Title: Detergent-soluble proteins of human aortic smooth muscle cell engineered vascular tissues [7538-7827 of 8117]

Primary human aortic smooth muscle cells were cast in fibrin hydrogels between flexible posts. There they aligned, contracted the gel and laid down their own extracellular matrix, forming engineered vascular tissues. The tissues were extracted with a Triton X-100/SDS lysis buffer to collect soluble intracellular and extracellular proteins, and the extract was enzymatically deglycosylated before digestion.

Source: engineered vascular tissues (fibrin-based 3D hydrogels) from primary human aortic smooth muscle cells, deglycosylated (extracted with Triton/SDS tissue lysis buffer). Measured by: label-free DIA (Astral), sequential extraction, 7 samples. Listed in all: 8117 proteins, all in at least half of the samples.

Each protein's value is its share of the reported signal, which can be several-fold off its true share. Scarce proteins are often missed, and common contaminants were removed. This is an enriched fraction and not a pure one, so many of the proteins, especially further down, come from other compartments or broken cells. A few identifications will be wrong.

- FOXP1 – Forkhead box protein P1 [Q9H334]; 2 ppm
- RRP7A – Ribosomal RNA-processing protein 7 homolog A [Q9Y3A4]; 2 ppm
- FBRS – Probable fibrosin-1 [Q9HAH7]; 2 ppm, detected in 6 of 7
- LIG1 – DNA ligase 1 [P18858]; 2 ppm
- KLHL20 – Kelch-like protein 20 [Q08DK3]; 2 ppm
- ABRAXAS1 – BRCA1-A complex subunit Abraxas 1 [Q6UWZ7]; 2 ppm
- TUBB1 – Tubulin beta-1 chain [Q9H4B7]; 2 ppm
- TUBE1 – Tubulin epsilon chain [Q9UJT0]; 2 ppm
- TRIM27 – Zinc finger protein RFP [P14373]; 2 ppm, detected in 5 of 7
- ORC4 – Origin recognition complex subunit 4 [O43929]; 2 ppm
- FBXL2 – F-box/LRR-repeat protein 2 [A6H779]; 2 ppm
- SETD9 – SET domain-containing protein 9 [Q8NE22]; 2 ppm
- ZNF740 – Zinc finger protein 740 [Q8NDX6]; 1.9 ppm, detected in 5 of 7
- FAM76A – Protein FAM76A [Q5EA89]; 1.9 ppm
- INSR – Insulin receptor [P06213]; 1.9 ppm
- EEIG1 – Early estrogen-induced gene 1 protein [Q5T9C2]; 1.9 ppm
- ADCY7 – Adenylate cyclase type 7 [P51828]; 1.9 ppm
- DCP2 – m7GpppN-mRNA hydrolase [Q8IU60]; 1.9 ppm
- DGCR2 – Integral membrane protein DGCR2/IDD [P98153]; 1.9 ppm, detected in 6 of 7
- PBX2 – Pre-B-cell leukemia transcription factor 2 [P40425]; 1.9 ppm, detected in 6 of 7
- OBSL1 – Obscurin-like protein 1 [O75147]; 1.9 ppm
- NEK4 – Serine/threonine-protein kinase Nek4 [P51957]; 1.9 ppm
- TRNAU1AP – tRNA selenocysteine 1-associated protein 1 [Q9NX07]; 1.9 ppm
- SLC6A9 – Sodium- and chloride-dependent glycine transporter 1 [P48067]; 1.9 ppm, detected in 6 of 7
- TICAM2 – TIR domain-containing adapter molecule 2 [Q86XR7]; 1.9 ppm, detected in 5 of 7
- GLRX2 – Glutaredoxin-2, mitochondrial [Q9NS18]; 1.9 ppm
- ZYG11B – Protein zyg-11 homolog B [Q9C0D3]; 1.9 ppm
- MFSD11 – UNC93-like protein MFSD11 [O43934]; 1.9 ppm
- CABIN1 – Calcineurin-binding protein cabin-1 [Q9Y6J0]; 1.9 ppm
- ZNHIT2 – Zinc finger HIT domain-containing protein 2 [Q9UHR6]; 1.9 ppm, detected in 6 of 7
- LEPROT – Leptin receptor gene-related protein [O15243]; 1.9 ppm
- ELOVL1 – Very long chain fatty acid elongase 1 [Q9BW60]; 1.9 ppm
- HEATR6 – HEAT repeat-containing protein 6 [Q6AI08]; 1.9 ppm
- GTF2H3 – General transcription factor IIH subunit 3 [Q13889]; 1.9 ppm
- RECQL5 – ATP-dependent DNA helicase Q5 [O94762]; 1.9 ppm
- AMIGO2 – Amphoterin-induced protein 2 [Q86SJ2]; 1.9 ppm, detected in 6 of 7
- TYSND1 – Peroxisomal leader peptide-processing protease [Q2T9J0]; 1.9 ppm
- KLF13 – Krueppel-like factor 13 [Q9Y2Y9]; 1.9 ppm
- ZNF362 – Zinc finger protein 362 [Q5T0B9]; 1.9 ppm
- PUS10 – tRNA pseudouridine synthase Pus10 [Q3MIT2]; 1.9 ppm, detected in 5 of 7
- HAL – Histidine ammonia-lyase [P42357]; 1.9 ppm, detected in 4 of 7
- EFCAB7 – EF-hand calcium-binding domain-containing protein 7 [A8K855]; 1.9 ppm
- ERCC8 – DNA excision repair protein ERCC-8 [Q13216]; 1.9 ppm
- RNF135 – E3 ubiquitin-protein ligase RNF135 [Q8IUD6]; 1.9 ppm
- ARHGAP42 – Rho GTPase-activating protein 42 [A6NI28]; 1.9 ppm
- TAB3 – TGF-beta-activated kinase 1 and MAP3K7-binding protein 3 [Q8N5C8]; 1.9 ppm
- BRMS1L – Breast cancer metastasis-suppressor 1-like protein [A4FV29]; 1.9 ppm, detected in 5 of 7
- REXO4 – RNA exonuclease 4 [Q9GZR2]; 1.9 ppm, detected in 4 of 7
- SRCAP – Helicase SRCAP [Q6ZRS2]; 1.9 ppm, detected in 5 of 7
- ALG14 – UDP-N-acetylglucosamine transferase subunit ALG14 [Q96F25]; 1.9 ppm
- DYNC2I1 – Cytoplasmic dynein 2 intermediate chain 1 [Q8WVS4]; 1.9 ppm
- SAV1 – Protein salvador homolog 1 [Q9H4B6]; 1.9 ppm
- APC – Adenomatous polyposis coli protein [P25054]; 1.9 ppm
- GPATCH1 – G patch domain-containing protein 1 [Q9BRR8]; 1.9 ppm
- PRMT7 – Protein arginine N-methyltransferase 7 [Q9NVM4]; 1.9 ppm
- SUPT3H – Transcription initiation protein SPT3 homolog [O75486]; 1.8 ppm
- RNF121 – E3 ubiquitin ligase RNF121 [Q9H920]; 1.8 ppm
- UTP11 – Probable U3 small nucleolar RNA-associated protein 11 [Q9Y3A2]; 1.8 ppm
- NVL – Nuclear valosin-containing protein-like [O15381]; 1.8 ppm
- HOMER1 – Homer protein homolog 1 [Q2KJ56]; 1.8 ppm, detected in 6 of 7
- PON3 – Serum paraoxonase/lactonase 3 [Q15166]; 1.8 ppm
- R3HCC1L – Coiled-coil domain-containing protein R3HCC1L [Q7Z5L2]; 1.8 ppm
- POLR2J – DNA-directed RNA polymerase II subunit RPB11-a [P52435]; 1.8 ppm
- IFRD1 – Interferon-related developmental regulator 1 [O00458]; 1.8 ppm
- ING3 – Inhibitor of growth protein 3 [Q9NXR8]; 1.8 ppm, detected in 4 of 7
- POLR1B – DNA-directed RNA polymerase I subunit RPA2 [Q9H9Y6]; 1.8 ppm
- RUBCN – Run domain Beclin-1-interacting and cysteine-rich domain-containing protein [Q92622]; 1.8 ppm
- VCAM1 – Vascular cell adhesion protein 1 [P19320]; 1.8 ppm, detected in 5 of 7
- MBD4 – Methyl-CpG-binding domain protein 4 [O95243]; 1.8 ppm
- JAM2 – Junctional adhesion molecule B [P57087]; 1.8 ppm, detected in 4 of 7
- TBC1D22B – TBC1 domain family member 22B [Q9NU19]; 1.8 ppm
- PCNT – Pericentrin [O95613]; 1.8 ppm, detected in 6 of 7
- PRKAR1B – cAMP-dependent protein kinase type I-beta regulatory subunit [P31321]; 1.8 ppm, detected in 5 of 7
- BAMBI – BMP and activin membrane-bound inhibitor homolog [Q13145]; 1.8 ppm, detected in 5 of 7
- RARRES2 – Retinoic acid receptor responder protein 2 [Q99969]; 1.8 ppm, detected in 6 of 7
- PRKAR2B – cAMP-dependent protein kinase type II-beta regulatory subunit [P31323]; 1.8 ppm, detected in 5 of 7
- ZNF668 – Zinc finger protein 668 [Q96K58]; 1.8 ppm, detected in 6 of 7
- ZC3H6 – Zinc finger CCCH domain-containing protein 6 [P61129]; 1.8 ppm
- PRR12 – Proline-rich protein 12 [Q9ULL5]; 1.8 ppm
- RBM43 – RNA-binding protein 43 [Q6ZSC3]; 1.8 ppm, detected in 6 of 7
- TRUB2 – Pseudouridylate synthase TRUB2, mitochondrial [O95900]; 1.8 ppm
- C6orf136 – Uncharacterized protein C6orf136 [Q5SQH8]; 1.8 ppm
- FBXO28 – F-box only protein 28 [Q9NVF7]; 1.8 ppm
- SS18L2 – SS18-like protein 2 [Q9UHA2]; 1.8 ppm, detected in 6 of 7
- GALNT16 – Polypeptide N-acetylgalactosaminyltransferase 16 [Q8N428]; 1.8 ppm
- SPATA2 – Spermatogenesis-associated protein 2 [Q9UM82]; 1.8 ppm, detected in 4 of 7
- FAM124A – Protein FAM124A [Q86V42]; 1.8 ppm, detected in 6 of 7
- JMJD1C – Probable JmjC domain-containing histone demethylation protein 2C [Q15652]; 1.8 ppm
- TSKU – Tsukushi [Q8WUA8]; 1.8 ppm
- GCNT1 – Beta-1,3-galactosyl-O-glycosyl-glycoprotein beta-1,6-N-acetylglucosaminyltransferase [Q02742]; 1.8 ppm, detected in 6 of 7
- TATDN2 – 3'-5' RNA nuclease TATDN2 [Q93075]; 1.8 ppm
- TNRC18 – Trinucleotide repeat-containing gene 18 protein [O15417]; 1.8 ppm, detected in 4 of 7
- HAUS3 – HAUS augmin-like complex subunit 3 [Q68CZ6]; 1.8 ppm
- COQ3 – Ubiquinone biosynthesis O-methyltransferase, mitochondrial [Q3T131]; 1.8 ppm
- ADGRA3 – Adhesion G protein-coupled receptor A3 [Q8IWK6]; 1.8 ppm
- ZDHHC7 – Palmitoyltransferase ZDHHC7 [Q9NXF8]; 1.8 ppm, detected in 4 of 7
- MARCHF7 – E3 ubiquitin-protein ligase MARCHF7 [Q9H992]; 1.8 ppm
- SS18L1 – Calcium-responsive transactivator [O75177]; 1.8 ppm, detected in 6 of 7
- ZDHHC8 – Palmitoyltransferase ZDHHC8 [Q9ULC8]; 1.8 ppm
- NUFIP1 – FMR1-interacting protein NUFIP1 [Q9UHK0]; 1.7 ppm, detected in 5 of 7
- SETX – Probable helicase senataxin [Q7Z333]; 1.7 ppm
- IQGAP3 – Ras GTPase-activating-like protein IQGAP3 [Q86VI3]; 1.7 ppm
- SLC40A1 – Ferroportin [Q9NP59]; 1.7 ppm, detected in 4 of 7
- ELK3 – ETS domain-containing protein Elk-3 [P41970]; 1.7 ppm, detected in 6 of 7
- EPHA4 – Ephrin type-A receptor 4 [P54764]; 1.7 ppm
- CDYL – Chromodomain Y-like protein [Q9Y232]; 1.7 ppm
- C1orf21 – Uncharacterized protein C1orf21 [Q9H246]; 1.7 ppm, detected in 6 of 7
- ZBTB4 – Zinc finger and BTB domain-containing protein 4 [Q9P1Z0]; 1.7 ppm
- BRD9 – Bromodomain-containing protein 9 [Q9H8M2]; 1.7 ppm
- FIBIN – Fin bud initiation factor homolog [Q5E9H1]; 1.7 ppm
- ZBTB38 – Zinc finger and BTB domain-containing protein 38 [Q8NAP3]; 1.7 ppm, detected in 6 of 7
- TENT4B – Terminal nucleotidyltransferase 4B [Q8NDF8]; 1.7 ppm
- PTCD2 – Pentatricopeptide repeat-containing protein 2, mitochondrial [Q8WV60]; 1.7 ppm, detected in 5 of 7
- DDIT4 – DNA damage-inducible transcript 4 protein [Q9NX09]; 1.7 ppm, detected in 5 of 7
- PMS1 – PMS1 protein homolog 1 [P54277]; 1.7 ppm
- ECHDC3 – Enoyl-CoA hydratase domain-containing protein 3, mitochondrial [Q96DC8]; 1.7 ppm, detected in 5 of 7
- SP110 – Sp110 nuclear body protein [Q9HB58]; 1.7 ppm
- HEMK1 – MTRF1L release factor glutamine methyltransferase [Q9Y5R4]; 1.7 ppm
- PRG2 – Bone marrow proteoglycan [P13727]; 1.7 ppm, detected in 5 of 7
- SLC7A2 – Cationic amino acid transporter 2 [P52569]; 1.7 ppm, detected in 4 of 7
- NSL1 – Kinetochore-associated protein NSL1 homolog [Q96IY1]; 1.7 ppm
- NEIL2 – Endonuclease 8-like 2 [Q969S2]; 1.7 ppm
- C2orf69 – Mitochondrial protein C2orf69 [Q8N8R5]; 1.7 ppm
- URB1 – Nucleolar pre-ribosomal-associated protein 1 [O60287]; 1.7 ppm, detected in 4 of 7
- PAK3 – Serine/threonine-protein kinase PAK 3 [O75914]; 1.7 ppm, detected in 4 of 7
- LENG8 – Leukocyte receptor cluster member 8 [Q96PV6]; 1.7 ppm
- GDF6 – Growth/differentiation factor 6 [Q6KF10]; 1.7 ppm, detected in 5 of 7
- ZBTB7A – Zinc finger and BTB domain-containing protein 7A [O95365]; 1.7 ppm
- CFAP97 – Cilia- and flagella-associated protein 97 [Q9P2B7]; 1.7 ppm, detected in 6 of 7
- NRDE2 – Nuclear exosome regulator NRDE2 [Q9H7Z3]; 1.7 ppm
- HEXIM2 – Protein HEXIM2 [Q96MH2]; 1.7 ppm
- KIF21A – Kinesin-like protein KIF21A [Q7Z4S6]; 1.7 ppm
- TNFSF4 – Tumor necrosis factor ligand superfamily member 4 [P23510]; 1.7 ppm, detected in 4 of 7
- TADA3 – Transcriptional adapter 3 [O75528]; 1.7 ppm
- CXCL2 – C-X-C motif chemokine 2 [P19875]; 1.7 ppm, detected in 5 of 7
- NXN – Nucleoredoxin [Q6DKJ4]; 1.7 ppm, detected in 6 of 7
- DIXDC1 – Dixin [Q155Q3]; 1.7 ppm
- ICOSLG – ICOS ligand [O75144]; 1.7 ppm
- ATF6 – Cyclic AMP-dependent transcription factor ATF-6 alpha [P18850]; 1.7 ppm
- ELN – Elastin [P15502]; 1.7 ppm, detected in 4 of 7
- PLEKHM3 – Pleckstrin homology domain-containing family M member 3 [Q6ZWE6]; 1.7 ppm, detected in 5 of 7
- LYPD3 – Ly6/PLAUR domain-containing protein 3 [O95274]; 1.7 ppm
- A1BG – Alpha-1B-glycoprotein [P04217]; 1.7 ppm
- SYNE2 – Nesprin-2 [Q8WXH0]; 1.7 ppm
- ARHGAP32 – Rho GTPase-activating protein 32 [A7KAX9]; 1.7 ppm
- EEF1AKMT2 – EEF1A lysine methyltransferase 2 [Q5JPI9]; 1.7 ppm
- FAM171A2 – Protein FAM171A2 [A8MVW0]; 1.6 ppm
- EFNB2 – Ephrin-B2 [P52799]; 1.6 ppm, detected in 4 of 7
- MAN1C1 – Mannosyl-oligosaccharide 1,2-alpha-mannosidase IC [Q9NR34]; 1.6 ppm, detected in 4 of 7
- MLH1 – DNA mismatch repair protein Mlh1 [P40692]; 1.6 ppm
- ZNF277 – Zinc finger protein 277 [Q9NRM2]; 1.6 ppm, detected in 6 of 7
- ARL14EP – ARL14 effector protein [Q8N8R7]; 1.6 ppm
- LAMC2 – Laminin subunit gamma-2 [Q13753]; 1.6 ppm, detected in 6 of 7
- GTPBP2 – GTP-binding protein 2 [Q9BX10]; 1.6 ppm, detected in 4 of 7
- ARHGEF5 – Rho guanine nucleotide exchange factor 5 [Q12774]; 1.6 ppm, detected in 6 of 7
- IFFO1 – Non-homologous end joining factor IFFO1 [Q0D2I5]; 1.6 ppm, detected in 6 of 7
- ZFP37 – Zinc finger protein 37 homolog [Q9Y6Q3]; 1.6 ppm, detected in 6 of 7
- LRIF1 – Ligand-dependent nuclear receptor-interacting factor 1 [Q5T3J3]; 1.6 ppm
- WDR89 – WD repeat-containing protein 89 [Q96FK6]; 1.6 ppm
- ZSCAN18 – Zinc finger and SCAN domain-containing protein 18 [Q8TBC5]; 1.6 ppm
- IRAK2 – Interleukin-1 receptor-associated kinase-like 2 [O43187]; 1.6 ppm
- IRAG1 – Inositol 1,4,5-triphosphate receptor associated 1 [Q9Y6F6]; 1.6 ppm, detected in 4 of 7
- AHDC1 – Transcription factor Gibbin [Q5TGY3]; 1.6 ppm
- CYTH3 – Cytohesin-3 [O43739]; 1.6 ppm, detected in 5 of 7
- TP53I11 – Tumor protein p53-inducible protein 11 [O14683]; 1.6 ppm, detected in 4 of 7
- PDE4A – 3',5'-cyclic-AMP phosphodiesterase 4A [P27815]; 1.6 ppm
- CACNB3 – Voltage-dependent L-type calcium channel subunit beta-3 [P54284]; 1.6 ppm
- UBN2 – Ubinuclein-2 [E1B7L7]; 1.6 ppm, detected in 5 of 7
- HMGN2 – Non-histone chromosomal protein HMG-17 [P05204]; 1.6 ppm
- POM121 – Nuclear envelope pore membrane protein POM 121 [Q96HA1]; 1.6 ppm, detected in 6 of 7
- TRMT10A – tRNA methyltransferase 10 homolog A [Q8TBZ6]; 1.6 ppm, detected in 4 of 7
- RNF5 – E3 ubiquitin-protein ligase RNF5 [Q99942]; 1.6 ppm
- GMIP – GEM-interacting protein [Q9P107]; 1.6 ppm
- PINX1 – PIN2/TERF1-interacting telomerase inhibitor 1 [Q96BK5]; 1.6 ppm, detected in 6 of 7
- GBA2 – Non-lysosomal glucosylceramidase [Q9HCG7]; 1.6 ppm
- CNTN3 – Contactin-3 [Q9P232]; 1.6 ppm, detected in 5 of 7
- MCTP2 – Multiple C2 and transmembrane domain-containing protein 2 [Q6DN12]; 1.6 ppm, detected in 5 of 7
- NDUFV3 – NADH dehydrogenase [ubiquinone] flavoprotein 3, mitochondrial [P56181]; 1.6 ppm
- ZFC3H1 – Zinc finger C3H1 domain-containing protein [O60293]; 1.6 ppm
- SIN3B – Paired amphipathic helix protein Sin3b [O75182]; 1.6 ppm
- CRISPLD1 – Cysteine-rich secretory protein LCCL domain-containing 1 [Q9H336]; 1.6 ppm, detected in 4 of 7
- RACGAP1 – Rac GTPase-activating protein 1 [Q9H0H5]; 1.6 ppm, detected in 6 of 7
- TSHZ3 – Teashirt homolog 3 [Q63HK5]; 1.6 ppm, detected in 5 of 7
- DNAJC21 – DnaJ homolog subfamily C member 21 [Q5F1R6]; 1.6 ppm
- FBXO11 – F-box only protein 11 [Q86XK2]; 1.6 ppm, detected in 4 of 7
- OFD1 – Centriole and centriolar satellite protein OFD1 [O75665]; 1.6 ppm
- STN1 – CST complex subunit STN1 [Q9H668]; 1.6 ppm
- COMP – Cartilage oligomeric matrix protein [P49747]; 1.6 ppm, detected in 5 of 7
- MMTAG2 – Multiple myeloma tumor-associated protein 2 [Q9BU76]; 1.6 ppm
- HECA – Headcase protein homolog [Q9UBI9]; 1.6 ppm
- CPXM1 – Probable carboxypeptidase X1 [Q96SM3]; 1.6 ppm, detected in 4 of 7
- GPR161 – G protein-coupled receptor 161 [Q2YDN1]; 1.6 ppm, detected in 6 of 7
- MAP3K3 – Mitogen-activated protein kinase kinase kinase 3 [Q99759]; 1.6 ppm
- RPL37 – Large ribosomal subunit protein eL37 [P61927]; 1.6 ppm, detected in 6 of 7
- CMIP – C-Maf-inducing protein [Q8IY22]; 1.6 ppm
- NSD2 – Histone-lysine N-methyltransferase NSD2 [O96028]; 1.6 ppm, detected in 6 of 7
- FSD1 – Fibronectin type III and SPRY domain-containing protein 1 [Q9BTV5]; 1.6 ppm, detected in 4 of 7
- PDGFRL – Platelet-derived growth factor receptor-like protein [Q15198]; 1.6 ppm, detected in 5 of 7
- FICD – Protein adenylyltransferase FICD [Q9BVA6]; 1.6 ppm
- CGREF1 – Cell growth regulator with EF hand domain protein 1 [Q99674]; 1.6 ppm
- HIVEP1 – Zinc finger protein 40 [P15822]; 1.6 ppm
- BAZ1A – Bromodomain adjacent to zinc finger domain protein 1A [Q9NRL2]; 1.6 ppm
- INSIG1 – Insulin-induced gene 1 protein [O15503]; 1.5 ppm, detected in 5 of 7
- PRDM2 – PR domain zinc finger protein 2 [Q13029]; 1.5 ppm, detected in 5 of 7
- RPL26L1 – Ribosomal protein uL24-like [Q9UNX3]; 1.5 ppm
- RPS6KA5 – Ribosomal protein S6 kinase alpha-5 [O75582]; 1.5 ppm, detected in 6 of 7
- FAM118A – Protein FAM118A [Q9NWS6]; 1.5 ppm
- EMILIN2 – EMILIN-2 [Q9BXX0]; 1.5 ppm, detected in 6 of 7
- APTX – Aprataxin [Q7Z2E3]; 1.5 ppm
- NEURL4 – Neuralized-like protein 4 [Q96JN8]; 1.5 ppm
- FAM135A – Protein FAM135A [Q9P2D6]; 1.5 ppm, detected in 6 of 7
- SMIM13 – Small integral membrane protein 13 [P0DJ93]; 1.5 ppm
- GREM2 – Gremlin-2 [Q9H772]; 1.5 ppm, detected in 4 of 7
- ZNF841 – Zinc finger protein 841 [Q6ZN19]; 1.5 ppm, detected in 4 of 7
- DDX60L – Probable ATP-dependent RNA helicase DDX60-like [Q5H9U9]; 1.5 ppm
- MED11 – Mediator of RNA polymerase II transcription subunit 11 [Q32L03]; 1.5 ppm
- ADAMTS14 – A disintegrin and metalloproteinase with thrombospondin motifs 14 [Q8WXS8]; 1.5 ppm, detected in 4 of 7
- PHF20L1 – PHD finger protein 20-like protein 1 [A8MW92]; 1.5 ppm, detected in 6 of 7
- ATP6V1G2 – V-type proton ATPase subunit G 2 [O95670]; 1.5 ppm, detected in 6 of 7
- FJX1 – Four-jointed box protein 1 [Q86VR8]; 1.5 ppm, detected in 5 of 7
- SATB2 – DNA-binding protein SATB2 [Q9UPW6]; 1.5 ppm, detected in 5 of 7
- CBFA2T2 – Protein CBFA2T2 [O43439]; 1.5 ppm, detected in 6 of 7
- KCNN4 – Intermediate conductance calcium-activated potassium channel protein 4 [O15554]; 1.5 ppm, detected in 5 of 7
- SH3RF3 – E3 ubiquitin-protein ligase SH3RF3 [Q8TEJ3]; 1.5 ppm, detected in 6 of 7
- CCDC137 – Coiled-coil domain-containing protein 137 [Q6PK04]; 1.5 ppm
- PKP4 – Plakophilin-4 [Q99569]; 1.5 ppm
- LDHD – Probable D-lactate dehydrogenase, mitochondrial [Q86WU2]; 1.5 ppm, detected in 5 of 7
- DNAAF9 – Dynein axonemal assembly factor 9 [Q5TEA3]; 1.5 ppm, detected in 6 of 7
- LY75 – Lymphocyte antigen 75 [O60449]; 1.5 ppm, detected in 4 of 7
- NOM1 – Nucleolar MIF4G domain-containing protein 1 [Q5C9Z4]; 1.5 ppm
- CCDC59 – Thyroid transcription factor 1-associated protein 26 [Q9P031]; 1.5 ppm
- MAPT – Microtubule-associated protein tau [P10636]; 1.5 ppm, detected in 6 of 7
- CYRIA – CYFIP-related Rac1 interactor A [Q17QT7]; 1.5 ppm, detected in 5 of 7
- SP4 – Transcription factor Sp4 [Q02446]; 1.5 ppm
- RCHY1 – RING finger and CHY zinc finger domain-containing protein 1 [Q96PM5]; 1.5 ppm
- USP54 – Ubiquitin carboxyl-terminal hydrolase 54 [Q70EL1]; 1.5 ppm, detected in 5 of 7
- CCP110 – Centriolar coiled-coil protein of 110 kDa [O43303]; 1.5 ppm
- CEP89 – Centrosomal protein of 89 kDa [Q96ST8]; 1.5 ppm
- NEPRO – Nucleolus and neural progenitor protein [Q6NW34]; 1.5 ppm
- C4orf33 – UPF0462 protein C4orf33 [Q8N1A6]; 1.5 ppm, detected in 5 of 7
- MCRS1 – Microspherule protein 1 [Q96EZ8]; 1.5 ppm, detected in 6 of 7
- AGGF1 – Angiogenic factor with G patch and FHA domains 1 [Q8N302]; 1.5 ppm, detected in 6 of 7
- BAP1 – Ubiquitin carboxyl-terminal hydrolase BAP1 [Q92560]; 1.5 ppm
- ACAP3 – Arf-GAP with coiled-coil, ANK repeat and PH domain-containing protein 3 [Q96P50]; 1.5 ppm, detected in 6 of 7
- KANSL1 – KAT8 regulatory NSL complex subunit 1 [Q7Z3B3]; 1.5 ppm, detected in 6 of 7
- KMT2A – Histone-lysine N-methyltransferase 2A [Q03164]; 1.4 ppm, detected in 6 of 7
- ZC3H12C – Probable ribonuclease ZC3H12C [Q9C0D7]; 1.4 ppm, detected in 6 of 7
- S100PBP – S100P-binding protein [Q96BU1]; 1.4 ppm, detected in 5 of 7
- CIT – Citron Rho-interacting kinase [O14578]; 1.4 ppm, detected in 5 of 7
- WHR1 – Winged helix repair factor 1 [P49842]; 1.4 ppm, detected in 6 of 7
- FKTN – Ribitol-5-phosphate transferase FKTN [O75072]; 1.4 ppm, detected in 4 of 7
- AMD1 – S-adenosylmethionine decarboxylase proenzyme [P17707]; 1.4 ppm
- PLXNA4 – Plexin-A4 [Q9HCM2]; 1.4 ppm, detected in 4 of 7
- ACTR5 – Actin-related protein 5 [Q9H9F9]; 1.4 ppm
- MSL3 – MSL complex subunit 3 [Q8N5Y2]; 1.4 ppm
- ZMYND11 – Zinc finger MYND domain-containing protein 11 [Q15326]; 1.4 ppm, detected in 6 of 7
- NBEAL2 – Neurobeachin-like protein 2 [Q6ZNJ1]; 1.4 ppm, detected in 4 of 7
- RREB1 – Ras-responsive element-binding protein 1 [Q92766]; 1.4 ppm
- PPM1H – Protein phosphatase 1H [Q9ULR3]; 1.4 ppm, detected in 4 of 7
- EHMT1 – Histone-lysine N-methyltransferase EHMT1 [Q9H9B1]; 1.4 ppm
- HSD17B14 – L-fucose dehydrogenase [Q9BPX1]; 1.4 ppm, detected in 5 of 7
- DTX2 – Probable E3 ubiquitin-protein ligase DTX2 [Q86UW9]; 1.4 ppm, detected in 4 of 7
- CD302 – CD302 antigen [Q8IX05]; 1.4 ppm
- RBM47 – RNA-binding protein 47 [A0AV96]; 1.4 ppm
- PHF8 – Histone lysine demethylase PHF8 [Q9UPP1]; 1.4 ppm, detected in 5 of 7
- BTN3A1 – Butyrophilin subfamily 3 member A1 [O00481]; 1.4 ppm
- CWF19L2 – CWF19-like protein 2 [Q2TBE0]; 1.4 ppm, detected in 5 of 7
- CCNL1 – Cyclin-L1 [Q9UK58]; 1.4 ppm
- ABAT – 4-aminobutyrate aminotransferase, mitochondrial [P80404]; 1.4 ppm
- MYCT1 – Myc target protein 1 [Q8N699]; 1.4 ppm, detected in 5 of 7
- CHFR – E3 ubiquitin-protein ligase CHFR [Q96EP1]; 1.4 ppm
- NYNRIN – Protein NYNRIN [Q9P2P1]; 1.4 ppm, detected in 5 of 7
- FZR1 – Fizzy-related protein homolog [Q9UM11]; 1.4 ppm
- CCDC8 – Coiled-coil domain-containing protein 8 [Q9H0W5]; 1.4 ppm, detected in 6 of 7
- GPATCH2 – G patch domain-containing protein 2 [Q9NW75]; 1.4 ppm, detected in 4 of 7
- ULBP3 – UL16-binding protein 3 [Q9BZM4]; 1.4 ppm
- NSD1 – Histone-lysine N-methyltransferase, H3 lysine-36 specific [Q96L73]; 1.4 ppm, detected in 6 of 7
- KATNIP – Katanin-interacting protein [O60303]; 1.4 ppm, detected in 6 of 7
- LAMP3 – Lysosome-associated membrane glycoprotein 3 [Q9UQV4]; 1.4 ppm, detected in 4 of 7
- CBS – Cystathionine beta-synthase [P35520]; 1.4 ppm, detected in 5 of 7
- DET1 – DET1 homolog [Q7L5Y6]; 1.4 ppm
- PROSER1 – Proline and serine-rich protein 1 [Q86XN7]; 1.4 ppm
- SPEG – Striated muscle preferentially expressed protein kinase [Q15772]; 1.4 ppm, detected in 5 of 7
- IQCE – IQ domain-containing protein E [Q6IPM2]; 1.4 ppm, detected in 5 of 7
- TNFRSF21 – Tumor necrosis factor receptor superfamily member 21 [O75509]; 1.4 ppm
- PCSK5 – Proprotein convertase subtilisin/kexin type 5 [Q92824]; 1.4 ppm, detected in 5 of 7
- CD36 – Platelet glycoprotein 4 [P16671]; 1.4 ppm, detected in 5 of 7
- RLIM – E3 ubiquitin-protein ligase RLIM [Q9NVW2]; 1.4 ppm
- ZC3H10 – Zinc finger CCCH domain-containing protein 10 [Q96K80]; 1.4 ppm, detected in 5 of 7
- GSE1 – Genetic suppressor element 1 [Q14687]; 1.4 ppm, detected in 6 of 7